# nop56 (Nucleolar protein 56) in Schizosaccharomyces pombe

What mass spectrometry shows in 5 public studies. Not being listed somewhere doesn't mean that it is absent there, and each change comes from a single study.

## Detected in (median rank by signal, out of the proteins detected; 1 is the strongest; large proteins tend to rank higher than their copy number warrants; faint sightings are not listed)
- cultured cells — rank 370 of 1800 (4 studies, 140 to 700)

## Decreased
- phosphate-free medium for 4 h vs before starvation, in Schizosaccharomyces pombe whole-cell lysates: 1.4-fold
- phosphate-free medium for 8 h vs before starvation, in Schizosaccharomyces pombe whole-cell lysates: 1.5-fold
- phosphate-free medium for 12 h vs before starvation, in Schizosaccharomyces pombe whole-cell lysates: 1.7-fold
- phosphate-free medium for 24 h vs before starvation, in Schizosaccharomyces pombe whole-cell lysates: 1.5-fold